Bos taurus SF3A1, Splicing factor 3A subunit 1

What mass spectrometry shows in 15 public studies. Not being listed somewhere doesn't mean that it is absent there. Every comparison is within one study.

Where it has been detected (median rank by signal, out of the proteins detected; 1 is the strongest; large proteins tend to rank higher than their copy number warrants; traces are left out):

MDBK cells (Bos taurus with Caprine alphaherpesvirus 1) | #350 of 3100 (1 study)
MDBK cells | #360 of 3100 (1 study)
testis | #610 of 4400 (1 study)
myoblasts | #920 of 4800 (1 study)
anterior pituitary | #820 of 3800 (1 study)
arcuate nucleus | #980 of 4300 (1 study)
blastocyst | #700 of 2200 (2 studies, 620 to 780)
rumen epithelium | #850 of 3000 (1 study)
cumulus cells | #840 of 2100 (1 study)
granulosa cells | #1500 of 4100 (1 study)
corpus luteum | #980 of 1700 (1 study)
endometrial epithelial cells | #1100 of 1700 (1 study)
kidney | #2000 of 5200 (1 study)
submandibular gland | #1800 of 3100 (1 study)

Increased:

blastocyst vs 8-12 cell stage — pools of 4 in vivo-developed embryos from Holstein donor cows — 8.7× (n=4)